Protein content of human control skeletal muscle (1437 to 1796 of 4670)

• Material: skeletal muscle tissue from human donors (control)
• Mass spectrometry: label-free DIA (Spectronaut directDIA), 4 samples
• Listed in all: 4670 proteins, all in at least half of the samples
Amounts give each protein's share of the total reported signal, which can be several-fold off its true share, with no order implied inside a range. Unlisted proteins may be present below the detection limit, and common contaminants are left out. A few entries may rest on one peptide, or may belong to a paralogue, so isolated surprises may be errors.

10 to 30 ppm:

| Gene | Accession | Protein |
| --- | --- | --- |
| AARS1 | P49588 | Alanine--tRNA ligase, cytoplasmic |
| AASDHPPT | Q9NRN7 | L-aminoadipate-semialdehyde dehydrogenase-phosphopantetheinyl transferase |
| ABCE1 | P61221 | ATP-binding cassette sub-family E member 1 |
| ABCF1 | Q8NE71 | ATP-binding cassette sub-family F member 1 |
| ABHD16A | O95870 | Phosphatidylserine lipase ABHD16A |
| ACACA | Q13085 | Acetyl-CoA carboxylase 1 |
| ACSS2 | Q9NR19 | Acetyl-coenzyme A synthetase, cytoplasmic |
| ADIPOQ | Q15848 | Adiponectin |
| ADSS2 | P30520 | Adenylosuccinate synthetase isozyme 2 |
| AGO2 | Q9UKV8 | Protein argonaute-2 |
| AHSA1 | O95433 | Activator of 90 kDa heat shock protein ATPase homolog 1 |
| AIMP1 | Q12904 | Aminoacyl tRNA synthase complex-interacting multifunctional protein 1 |
| AIMP2 | Q13155 | Aminoacyl tRNA synthase complex-interacting multifunctional protein 2 |
| AKR1C2 | P52895 | Aldo-keto reductase family 1 member C2 |
| AKR1C3 | P42330 | Aldo-keto reductase family 1 member C3 |
| AKR7A3 | O95154 | Aldo-keto reductase family 7 member A3 |
| ALMS1 | Q8TCU4 | Centrosome-associated protein ALMS1 |
| AMIGO2 | Q86SJ2 | Amphoterin-induced protein 2 |
| AP1M1 | Q9BXS5 | AP-1 complex subunit mu-1 |
| AP2A1 | O95782 | AP-2 complex subunit alpha-1 |
| AP2M1 | Q96CW1 | AP-2 complex subunit mu |
| AP2S1 | P53680 | AP-2 complex subunit sigma |
| APMAP | Q9HDC9 | Adipocyte plasma membrane-associated protein |
| ARCN1 | P48444 | Coatomer subunit delta |
| ARF6 | P62330 | ADP-ribosylation factor 6 |
| ARG1 | P05089 | Arginase-1 |
| ARL3 | P36405 | ADP-ribosylation factor-like protein 3 |
| ARPC1A | Q92747 | Actin-related protein 2/3 complex subunit 1A |
| ARPC2 | O15144 | Actin-related protein 2/3 complex subunit 2 |
| ASS1 | P00966 | Argininosuccinate synthase |
| ATAD3A | Q9NVI7 | ATPase family AAA domain-containing protein 3A |
| ATL2 | Q8NHH9 | Atlastin-2 |
| ATP1A1 | P05023 | Sodium/potassium-transporting ATPase subunit alpha-1 |
| ATP6V1G1 | O75348 | V-type proton ATPase subunit G 1 |
| B3GNT9 | Q6UX72 | UDP-GlcNAc:betaGal beta-1,3-N-acetylglucosaminyltransferase 9 |
| BANF1 | O75531 | Barrier-to-autointegration factor |
| BCAM | P50895 | Basal cell adhesion molecule |
| BCAT2 | O15382 | Branched-chain-amino-acid aminotransferase, mitochondrial |
| BCL2 | P10415 | Apoptosis regulator Bcl-2 |
| C1QB | P02746 | Complement C1q subcomponent subunit B |
| C1S | P09871 | Complement C1s subcomponent |
| C5 | P01031 | Complement C5 |
| CA4 | P22748 | Carbonic anhydrase 4 |
| CACNG6 | Q9BXT2 | Voltage-dependent calcium channel gamma-6 subunit |
| CAST | P20810 | Calpastatin |
| CBR4 | Q8N4T8 | 3-oxoacyl-[acyl-carrier-protein] reductase |
| CCDC124 | Q96CT7 | Coiled-coil domain-containing protein 124 |
| CCDC47 | Q96A33 | PAT complex subunit CCDC47 |
| CCS | O14618 | Copper chaperone for superoxide dismutase |
| CD59 | P13987 | CD59 glycoprotein |
| CDC37 | Q16543 | Hsp90 co-chaperone Cdc37 |
| CDH3 | P22223 | Cadherin-3 |
| CDS2 | O95674 | Phosphatidate cytidylyltransferase 2 |
| CES1 | P23141 | Liver carboxylesterase 1 |
| CES2 | O00748 | Cocaine esterase |
| CFD | P00746 | Complement factor D |
| CFI | P05156 | Complement factor I |
| CHMP1B | Q7LBR1 | Charged multivesicular body protein 1b |
| CHMP2A | O43633 | Charged multivesicular body protein 2a |
| CHMP2B | Q9UQN3 | Charged multivesicular body protein 2b |
| CHMP4B | Q9H444 | Charged multivesicular body protein 4b |
| CHPF | Q8IZ52 | Chondroitin sulfate synthase 2 |
| CLASP1 | Q7Z460 | CLIP-associating protein 1 |
| CLEC3B | P05452 | Tetranectin |
| CLIP1 | P30622 | CAP-Gly domain-containing linker protein 1 |
| CLNS1A | P54105 | Methylosome subunit pICln |
| CLUH | O75153 | Clustered mitochondria protein homolog |
| COQ10B | Q9H8M1 | Coenzyme Q-binding protein COQ10 homolog B, mitochondrial |
| COQ9 | O75208 | Ubiquinone biosynthesis protein COQ9, mitochondrial |
| CRKL | P46109 | Crk-like protein |
| CRYL1 | Q9Y2S2 | Lambda-crystallin homolog |
| CUL2 | Q13617 | Cullin-2 |
| CUL3 | Q13618 | Cullin-3 |
| CUL4A | Q13619 | Cullin-4A |
| CYB5B | O43169 | Cytochrome b5 type B |
| DCTN1 | Q14203 | Dynactin subunit 1 |
| DCTN2 | Q13561 | Dynactin subunit 2 |
| DDI2 | Q5TDH0 | Protein DDI1 homolog 2 |
| DDX55 | Q8NHQ9 | ATP-dependent RNA helicase DDX55 |
| DGLUCY | Q7Z3D6 | D-glutamate cyclase, mitochondrial |
| DHODH | Q02127 | Dihydroorotate dehydrogenase (quinone), mitochondrial |
| DHRS4 | Q9BTZ2 | Dehydrogenase/reductase SDR family member 4 |
| DHX9 | Q08211 | ATP-dependent RNA helicase A |
| DIP2B | Q9P265 | Disco-interacting protein 2 homolog B |
| DMAC2L | Q99766 | ATP synthase subunit s, mitochondrial |
| DNAJB1 | P25685 | DnaJ homolog subfamily B member 1 |
| DNAJB5 | O75953 | DnaJ homolog subfamily B member 5 |
| DNAJB6 | O75190 | DnaJ homolog subfamily B member 6 |
| DOK2 | O60496 | Docking protein 2 |
| DRG2 | P55039 | Developmentally-regulated GTP-binding protein 2 |
| ECHDC1 | Q9NTX5 | Ethylmalonyl-CoA decarboxylase |
| ECHDC2 | Q86YB7 | Enoyl-CoA hydratase domain-containing protein 2, mitochondrial |
| EHBP1L1 | Q8N3D4 | EH domain-binding protein 1-like protein 1 |
| EI24 | O14681 | Etoposide-induced protein 2.4 homolog |
| EIF1AY | O14602 | Eukaryotic translation initiation factor 1A, Y-chromosomal |
| EIF1B | O60739 | Eukaryotic translation initiation factor 1b |
| EIF2B3 | Q9NR50 | Translation initiation factor eIF2B subunit gamma |
| EIF3F | O00303 | Eukaryotic translation initiation factor 3 subunit F |
| EIF3G | O75821 | Eukaryotic translation initiation factor 3 subunit G |
| EIF3K | Q9UBQ5 | Eukaryotic translation initiation factor 3 subunit K |
| EIF3L | Q9Y262 | Eukaryotic translation initiation factor 3 subunit L |
| EIF4B | P23588 | Eukaryotic translation initiation factor 4B |
| EIF4G2 | P78344 | Eukaryotic translation initiation factor 4 gamma 2 |
| EIF6 | P56537 | Eukaryotic translation initiation factor 6 |
| EMC1 | Q8N766 | ER membrane protein complex subunit 1 |
| EMC7 | Q9NPA0 | Endoplasmic reticulum membrane protein complex subunit 7 |
| EMD | P50402 | Emerin |
| EPG5 | Q9HCE0 | Ectopic P granules protein 5 homolog |
| EPHX2 | P34913 | Bifunctional epoxide hydrolase 2 |
| ERAP1 | Q9NZ08 | Endoplasmic reticulum aminopeptidase 1 |
| ERLIN1 | O75477 | Erlin-1 |
| EWSR1 | Q01844 | RNA-binding protein EWS |
| FBLN2 | P98095 | Fibulin-2 |
| FERMT2 | Q96AC1 | Fermitin family homolog 2 |
| FIS1 | Q9Y3D6 | Mitochondrial fission 1 protein |
| FKBP2 | P26885 | Peptidyl-prolyl cis-trans isomerase FKBP2 |
| FKBP5 | Q13451 | Peptidyl-prolyl cis-trans isomerase FKBP5 |
| FLII | Q13045 | Protein flightless-1 homolog |
| FLOT1 | O75955 | Flotillin-1 |
| FLOT2 | Q14254 | Flotillin-2 |
| FMOD | Q06828 | Fibromodulin |
| FNTA | P49354 | Protein farnesyltransferase/geranylgeranyltransferase type-1 subunit alpha |
| FSCN1 | Q16658 | Fascin |
| FXYD1 | O00168 | Phospholemman |
| FYCO1 | Q9BQS8 | FYVE and coiled-coil domain-containing protein 1 |
| G3BP1 | Q13283 | Ras GTPase-activating protein-binding protein 1 |
| G6PD | P11413 | Glucose-6-phosphate 1-dehydrogenase |
| GALM | Q96C23 | Galactose mutarotase |
| GARS1 | P41250 | Glycine--tRNA ligase |
| GCDH | Q92947 | Glutaryl-CoA dehydrogenase, mitochondrial |
| GDPD1 | Q8N9F7 | Lysophospholipase D GDPD1 |
| GFAP | P14136 | Glial fibrillary acidic protein |
| GFUS | Q13630 | GDP-L-fucose synthase |
| GLIPR2 | Q9H4G4 | Golgi-associated plant pathogenesis-related protein 1 |
| GLRX5 | Q86SX6 | Glutaredoxin-related protein 5, mitochondrial |
| GLT8D2 | Q9H1C3 | Glycosyltransferase 8 domain-containing protein 2 |
| GMPPB | Q9Y5P6 | Mannose-1-phosphate guanylyltransferase catalytic subunit beta |
| GNAI1 | P63096 | Guanine nucleotide-binding protein G(i) subunit alpha-1 |
| GPT2 | Q8TD30 | Alanine aminotransferase 2 |
| GSPT1 | P15170 | Eukaryotic peptide chain release factor GTP-binding subunit ERF3A |
| GSPT2 | Q8IYD1 | Eukaryotic peptide chain release factor GTP-binding subunit ERF3B |
| GSTK1 | Q9Y2Q3 | Glutathione S-transferase kappa 1 |
| H6PD | O95479 | GDH/6PGL endoplasmic bifunctional protein |
| HCCS | P53701 | Holocytochrome c-type synthase |
| HDHD5 | Q9BXW7 | Haloacid dehalogenase-like hydrolase domain-containing 5 |
| HERC2 | O95714 | E3 ubiquitin-protein ligase HERC2 |
| HEXA | P06865 | Beta-hexosaminidase subunit alpha |
| HIGD1A | Q9Y241 | HIG1 domain family member 1A, mitochondrial |
| HINT3 | Q9NQE9 | Adenosine 5'-monophosphoramidase HINT3 |
| HLA-A | P04439 | HLA class I histocompatibility antigen, A alpha chain |
| HLA-C | P10321 | HLA class I histocompatibility antigen, C alpha chain |
| HLA-DRB1 | P01911 | HLA class II histocompatibility antigen, DRB1 beta chain |
| HNMT | P50135 | Histamine N-methyltransferase |
| HNRNPH2 | P55795 | Heterogeneous nuclear ribonucleoprotein H2 |
| HNRNPL | P14866 | Heterogeneous nuclear ribonucleoprotein L |
| HNRNPUL2 | Q1KMD3 | Heterogeneous nuclear ribonucleoprotein U-like protein 2 |
| HOMER1 | Q86YM7 | Homer protein homolog 1 |
| HSPBP1 | Q9NZL4 | Hsp70-binding protein 1 |
| IARS1 | P41252 | Isoleucine--tRNA ligase, cytoplasmic |
| IDE | P14735 | Insulin-degrading enzyme |
| IDI1 | Q13907 | Isopentenyl-diphosphate Delta-isomerase 1 |
| IGFALS | P35858 | Insulin-like growth factor-binding protein complex acid labile subunit |
| IGHV3-74 | A0A0B4J1X5 | Immunoglobulin heavy variable 3-74 |
| IGLV7-46/IGLV7-43 | A0A075B6I9 | Immunoglobulin lambda variable 7-46 |
| JAGN1 | Q8N5M9 | Protein jagunal homolog 1 |
| KLKB1 | P03952 | Plasma kallikrein |
| LACTB2 | Q53H82 | Endoribonuclease LACTB2 |
| LAMA4 | Q16363 | Laminin subunit alpha-4 |
| LCMT1 | Q9UIC8 | Leucine carboxyl methyltransferase 1 |
| LETM1 | O95202 | Mitochondrial proton/calcium exchanger protein |
| LGALS3BP | Q08380 | Galectin-3-binding protein |
| LHPP | Q9H008 | Phospholysine phosphohistidine inorganic pyrophosphate phosphatase |
| LRPAP1 | P30533 | Alpha-2-macroglobulin receptor-associated protein |
| LRRK1 | Q38SD2 | Leucine-rich repeat serine/threonine-protein kinase 1 |
| LXN | Q9BS40 | Latexin |
| MACROH2A2 | Q9P0M6 | Core histone macro-H2A.2 |
| MAGT1 | Q9H0U3 | Dolichyl-diphosphooligosaccharide--protein glycosyltransferase subunit MAGT1 |
| MAPK14 | Q16539 | Mitogen-activated protein kinase 14 |
| MATR3 | P43243 | Matrin-3 |
| MBD3 | O95983 | Methyl-CpG-binding domain protein 3 |
| MCAM | P43121 | Cell surface glycoprotein MUC18 |
| MECP2 | P51608 | Methyl-CpG-binding protein 2 |
| MECR | Q9BV79 | Enoyl-[acyl-carrier-protein] reductase, mitochondrial |
| MEMO1 | Q9Y316 | Protein MEMO1 |
| METAP1 | P53582 | Methionine aminopeptidase 1 |
| MGST1 | P10620 | Microsomal glutathione S-transferase 1 |
| MMUT | P22033 | Methylmalonyl-CoA mutase, mitochondrial |
| MPST | P25325 | 3-mercaptopyruvate sulfurtransferase |
| MRPS17 | Q9Y2R5 | Small ribosomal subunit protein uS17m |
| MRPS28 | Q9Y2Q9 | Small ribosomal subunit protein bS1m |
| MRRF | Q96E11 | Ribosome-recycling factor, mitochondrial |
| MRTO4 | Q9UKD2 | mRNA turnover protein 4 homolog |
| MSI2 | Q96DH6 | RNA-binding protein Musashi homolog 2 |
| MT-CO1 | P00395 | Cytochrome c oxidase subunit 1 |
| MTX2 | O75431 | Metaxin-2 |
| MXRA5 | Q9NR99 | Matrix-remodeling-associated protein 5 |
| MYADM | Q96S97 | Myeloid-associated differentiation marker |
| MYH10 | P35580 | Myosin-10 |
| MYL6 | P60660 | Myosin light polypeptide 6 |
| NAA50 | Q9GZZ1 | N-alpha-acetyltransferase 50 |
| NAGK | Q9UJ70 | N-acetyl-D-glucosamine kinase |
| NDUFA3 | O95167 | NADH dehydrogenase [ubiquinone] 1 alpha subcomplex subunit 3 |
| NDUFA5 | Q16718 | NADH dehydrogenase [ubiquinone] 1 alpha subcomplex subunit 5 |
| NDUFB11 | Q9NX14 | NADH dehydrogenase [ubiquinone] 1 beta subcomplex subunit 11, mitochondrial |
| NDUFB8 | O95169 | NADH dehydrogenase [ubiquinone] 1 beta subcomplex subunit 8, mitochondrial |
| NDUFS6 | O75380 | NADH dehydrogenase [ubiquinone] iron-sulfur protein 6, mitochondrial |
| NEFM | P07197 | Neurofilament medium polypeptide |
| NEXN | Q0ZGT2 | Nexilin |
| NFIA | Q12857 | Nuclear factor 1 A-type |
| NLRX1 | Q86UT6 | NLR family member X1 |
| NME3 | Q13232 | Nucleoside diphosphate kinase 3 |
| NPEPL1 | Q8NDH3 | Probable aminopeptidase NPEPL1 |
| NPM1 | P06748 | Nucleophosmin |
| NT5C | Q8TCD5 | 5'(3')-deoxyribonucleotidase, cytosolic type |
| NUBP2 | Q9Y5Y2 | Cytosolic Fe-S cluster assembly factor NUBP2 |
| NUDC | Q9Y266 | Nuclear migration protein nudC |
| NUDT16 | Q96DE0 | U8 snoRNA-decapping enzyme |
| NUDT2 | P50583 | Bis(5'-nucleosyl)-tetraphosphatase [asymmetrical] |
| NUP93 | Q8N1F7 | Nuclear pore complex protein Nup93 |
| OCIAD1 | Q9NX40 | OCIA domain-containing protein 1 |
| OLFML1 | Q6UWY5 | Olfactomedin-like protein 1 |
| OPA1 | O60313 | Dynamin-like GTPase OPA1, mitochondrial |
| OPLAH | O14841 | 5-oxoprolinase |
| OSTC | Q9NRP0 | Oligosaccharyltransferase complex subunit OSTC |
| P2RY6 | Q15077 | P2Y purinoceptor 6 |
| PAFAH1B2 | P68402 | Platelet-activating factor acetylhydrolase IB subunit alpha2 |
| PAK1 | Q13153 | Serine/threonine-protein kinase PAK 1 |
| PAK2 | Q13177 | Serine/threonine-protein kinase PAK 2 |
| PCDHAC2 | Q9Y5I4 | Protocadherin alpha-C2 |
| PCYT1B | Q9Y5K3 | Choline-phosphate cytidylyltransferase B |
| PCYT2 | Q99447 | Ethanolamine-phosphate cytidylyltransferase |
| PDCD5 | O14737 | Programmed cell death protein 5 |
| PDIA4 | P13667 | Protein disulfide-isomerase A4 |
| PDXP | Q96GD0 | Chronophin |
| PELO | Q9BRX2 | Protein pelota homolog |
| PGLS | O95336 | 6-phosphogluconolactonase |
| PIPSL | A2A3N6 | Putative PIP5K1A and PSMD4-like protein |
| PLBD1 | Q6P4A8 | Phospholipase B-like 1 |
| PLCL1 | Q15111 | Inactive phospholipase C-like protein 1 |
| PLOD1 | Q02809 | Procollagen-lysine,2-oxoglutarate 5-dioxygenase 1 |
| PLS3 | P13797 | Plastin-3 |
| POFUT1 | Q9H488 | GDP-fucose protein O-fucosyltransferase 1 |
| POGLUT1 | Q8NBL1 | Protein O-glucosyltransferase 1 |
| PON3 | Q15166 | Serum paraoxonase/lactonase 3 |
| POSTN | Q15063 | Periostin |
| PPIH | O43447 | Peptidyl-prolyl cis-trans isomerase H |
| PPIL3 | Q9H2H8 | Peptidyl-prolyl cis-trans isomerase-like 3 |
| PPIP5K1 | Q6PFW1 | Inositol hexakisphosphate and diphosphoinositol-pentakisphosphate kinase 1 |
| PPTC7 | Q8NI37 | Protein phosphatase PTC7 homolog |
| PRDX4 | Q13162 | Peroxiredoxin-4 |
| PRKAG2 | Q9UGJ0 | 5'-AMP-activated protein kinase subunit gamma-2 |
| PRKCQ | Q04759 | Protein kinase C theta type |
| PRKRA | O75569 | Interferon-inducible double-stranded RNA-dependent protein kinase activator A |
| PRMT8 | Q9NR22 | Protein arginine N-methyltransferase 8 |
| PRPSAP1 | Q14558 | Phosphoribosyl pyrophosphate synthase-associated protein 1 |
| PRPSAP2 | O60256 | Phosphoribosyl pyrophosphate synthase-associated protein 2 |
| PRUNE1 | Q86TP1 | Exopolyphosphatase PRUNE1 |
| PSMD12 | O00232 | 26S proteasome non-ATPase regulatory subunit 12 |
| PSMD8 | P48556 | 26S proteasome non-ATPase regulatory subunit 8 |
| PSME1 | Q06323 | Proteasome activator complex subunit 1 |
| PTGDS | P41222 | Prostaglandin-H2 D-isomerase |
| PTPN11 | Q06124 | Tyrosine-protein phosphatase non-receptor type 11 |
| PTRH2 | Q9Y3E5 | Peptidyl-tRNA hydrolase 2, mitochondrial |
| PURG | Q9UJV8 | Purine-rich element-binding protein gamma |
| PYGB | P11216 | Glycogen phosphorylase, brain form |
| QNG1 | Q5T6V5 | Queuosine 5'-phosphate N-glycosylase/hydrolase |
| RAB9A | P51151 | Ras-related protein Rab-9A |
| RANBP2 | P49792 | E3 SUMO-protein ligase RanBP2 |
| RAP2A | P10114 | Ras-related protein Rap-2a |
| RASA4 | O43374 | Ras GTPase-activating protein 4 |
| RBKS | Q9H477 | Ribokinase |
| REXO2 | Q9Y3B8 | Oligoribonuclease, mitochondrial |
| RHOB | P62745 | Rho-related GTP-binding protein RhoB |
| RPIA | P49247 | Ribose-5-phosphate isomerase |
| RPL34 | P49207 | Large ribosomal subunit protein eL34 |
| RPL35A | P18077 | Large ribosomal subunit protein eL33 |
| RPL8 | P62917 | Large ribosomal subunit protein uL2 |
| RPL9 | P32969 | Large ribosomal subunit protein uL6 |
| RPLP1 | P05386 | Large ribosomal subunit protein P1 |
| RRAS2 | P62070 | Ras-related protein R-Ras2 |
| RTN4IP1 | Q8WWV3 | NAD(P)H oxidoreductase RTN4IP1, mitochondrial |
| S100A6 | P06703 | Protein S100-A6 |
| S100A8 | P05109 | Protein S100-A8 |
| SAA4 | P35542 | Serum amyloid A-4 protein |
| SARS1 | P49591 | Serine--tRNA ligase, cytoplasmic |
| SCN3A | Q9NY46 | Sodium channel protein type 3 subunit alpha |
| SEC22B | O75396 | Vesicle-trafficking protein SEC22b |
| SEPTIN11 | Q9NVA2 | Septin-11 |
| SEPTIN9 | Q9UHD8 | Septin-9 |
| SERPINH1 | P50454 | Serpin H1 |
| SFXN1 | Q9H9B4 | Sideroflexin-1 |
| SGCB | Q16585 | Beta-sarcoglycan |
| SH3GLB1 | Q9Y371 | Endophilin-B1 |
| SHMT1 | P34896 | Serine hydroxymethyltransferase, cytosolic |
| SIRT2 | Q8IXJ6 | NAD-dependent protein deacetylase sirtuin-2 |
| SLC16A1 | P53985 | Monocarboxylate transporter 1 |
| SLC25A24 | Q6NUK1 | Mitochondrial adenyl nucleotide antiporter SLC25A24 |
| SLIRP | Q9GZT3 | SRA stem-loop-interacting RNA-binding protein, mitochondrial |
| SMAD2 | Q15796 | Mothers against decapentaplegic homolog 2 |
| SMDT1 | Q9H4I9 | Essential MCU regulator, mitochondrial |
| SMS | P52788 | Spermine synthase |
| SMYD5 | Q6GMV2 | Protein-lysine N-trimethyltransferase SMYD5 |
| SNCB | Q16143 | Beta-synuclein |
| SNF8 | Q96H20 | Vacuolar-sorting protein SNF8 |
| SNRNP70 | P08621 | U1 small nuclear ribonucleoprotein 70 kDa |
| SNRPGP15/SNRPG | A8MWD9 | Putative small nuclear ribonucleoprotein G-like protein 15 |
| SNX1 | Q13596 | Sorting nexin-1 |
| SNX2 | O60749 | Sorting nexin-2 |
| SNX5 | Q9Y5X3 | Sorting nexin-5 |
| SORBS2 | O94875 | Sorbin and SH3 domain-containing protein 2 |
| SORD | Q00796 | Sorbitol dehydrogenase |
| SPEG | Q15772 | Striated muscle preferentially expressed protein kinase |
| SPR | P35270 | Sepiapterin reductase |
| SPRYD4 | Q8WW59 | SPRY domain-containing protein 4 |
| SRM | P19623 | Spermidine synthase |
| SRPRB | Q9Y5M8 | Signal recognition particle receptor subunit beta |
| SRSF11 | Q05519 | Serine/arginine-rich splicing factor 11 |
| SSB | P05455 | Lupus La protein |
| STAT5A | P42229 | Signal transducer and activator of transcription 5A |
| STRN3 | Q13033 | Striatin-3 |
| STXBP3 | O00186 | Syntaxin-binding protein 3 |
| SUN1 | O94901 | SUN domain-containing protein 1 |
| SURF1 | Q15526 | Surfeit locus protein 1 |
| SVIL | O95425 | Supervillin |
| SYNJ2BP | P57105 | Synaptojanin-2-binding protein |
| TAGLN3 | Q9UI15 | Transgelin-3 |
| TAPBP | O15533 | Tapasin |
| TARDBP | Q13148 | TAR DNA-binding protein 43 |
| TCF21 | O43680 | Transcription factor 21 |
| TFRC | P02786 | Transferrin receptor protein 1 |
| THY1 | P04216 | Thy-1 membrane glycoprotein |
| TMEM38B | Q9NVV0 | Trimeric intracellular cation channel type B |
| TMEM65 | Q6PI78 | Transmembrane protein 65 |
| TMPO | P42167 | Lamina-associated polypeptide 2, isoforms beta/gamma |
| TMX3 | Q96JJ7 | Protein disulfide-isomerase TMX3 |
| TOM1 | O60784 | Target of Myb1 membrane trafficking protein |
| TPP1 | O14773 | Tripeptidyl-peptidase 1 |
| TPPP | O94811 | Tubulin polymerization-promoting protein |
| TTLL12 | Q14166 | Tubulin--tyrosine ligase-like protein 12 |
| TXNRD2 | Q9NNW7 | Thioredoxin reductase 2, mitochondrial |
| UBFD1 | O14562 | Ubiquitin domain-containing protein UBFD1 |
| UBIAD1 | Q9Y5Z9 | UbiA prenyltransferase domain-containing protein 1 |
| UBXN6 | Q9BZV1 | UBX domain-containing protein 6 |
| UFM1 | P61960 | Ubiquitin-fold modifier 1 |
| UGGT1 | Q9NYU2 | UDP-glucose:glycoprotein glucosyltransferase 1 |
| UQCC5 | Q8WVI0 | Ubiquinol-cytochrome c reductase complex assembly factor 5 |
| USP15 | Q9Y4E8 | Ubiquitin carboxyl-terminal hydrolase 15 |
| USP9X | Q93008 | Ubiquitin carboxyl-terminal hydrolase 9X |
| VAMP2 | P63027 | Vesicle-associated membrane protein 2 |
| VARS2 | Q5ST30 | Valine--tRNA ligase, mitochondrial |
| VAV2 | P52735 | Guanine nucleotide exchange factor VAV2 |
| VCAN | P13611 | Versican core protein |
| VPS35 | Q96QK1 | Vacuolar protein sorting-associated protein 35 |
| VTA1 | Q9NP79 | Vacuolar protein sorting-associated protein VTA1 homolog |
| WDR82 | Q6UXN9 | WD repeat-containing protein 82 |
| XPO1 | O14980 | Exportin-1 |
| YARS1 | P54577 | Tyrosine--tRNA ligase, cytoplasmic |
| YBX1 | P67809 | Y-box-binding protein 1 |
| YME1L1 | Q96TA2 | ATP-dependent zinc metalloprotease YME1L1 |
| YOD1 | Q5VVQ6 | Ubiquitin thioesterase OTU1 |